== Adrm1 Proteasomal ubiquitin receptor ADRM1 in Cricetulus griseus ==

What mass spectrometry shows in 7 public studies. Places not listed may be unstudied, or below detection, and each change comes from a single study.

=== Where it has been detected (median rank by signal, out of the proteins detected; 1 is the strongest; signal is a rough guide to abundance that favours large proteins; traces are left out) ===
  CHO cells  rank 570 of 1100 (1 study)
  V79 cells  rank 850 of 2200 (1 study)
  CHO-K1 cells  rank 1200 of 3000 (5 studies, 190 to 1800)
  CHO-K1GS cells  rank 2200 of 4700 (1 study)